Title: RNA-splicing ligase RtcB homolog (RTCB), Canis lupus

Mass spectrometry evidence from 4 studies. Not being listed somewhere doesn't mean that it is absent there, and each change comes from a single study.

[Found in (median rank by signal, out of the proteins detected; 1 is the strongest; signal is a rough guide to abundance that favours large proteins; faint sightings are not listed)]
• MDCK cells (Canis lupus familiaris with Influenza A virus) | rank 220 of 1300 (1 study)
• SI-6 cells (Canis lupus familiaris with Influenza A virus) | rank 240 of 1300 (1 study)
• endothelial colony-forming cells | rank 1100 of 7200 (1 study)

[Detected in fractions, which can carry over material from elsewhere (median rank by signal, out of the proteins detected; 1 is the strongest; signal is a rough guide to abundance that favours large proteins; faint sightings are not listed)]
• dog uterine stromal cells, extracellular vesicles | rank 300 of 2200 (1 study)
• jejunum, mucus | rank 730 of 3500 (1 study)
• duodenum, mucus | rank 800 of 3300 (1 study)
• distal colon, mucus | rank 920 of 3600 (1 study)
• ileum, mucus | rank 870 of 3100 (1 study)